# HSPBP1 Hsp70-binding protein 1 in Bos taurus

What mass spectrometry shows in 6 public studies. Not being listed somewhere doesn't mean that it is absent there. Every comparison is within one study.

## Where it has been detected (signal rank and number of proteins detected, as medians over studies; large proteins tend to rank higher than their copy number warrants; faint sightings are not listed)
submandibular gland — #1000 of 3100 (1 study)
granulosa cells — #1400 of 4100 (1 study)
sperm — #1400 of 2500 (1 study)
rumen epithelium — #1700 of 3000 (1 study)
kidney — #2500 of 5200 (1 study)
MDBK cells (Bos taurus with Caprine alphaherpesvirus 1) — #2000 of 3100 (1 study)
MDBK cells — #2100 of 3100 (1 study)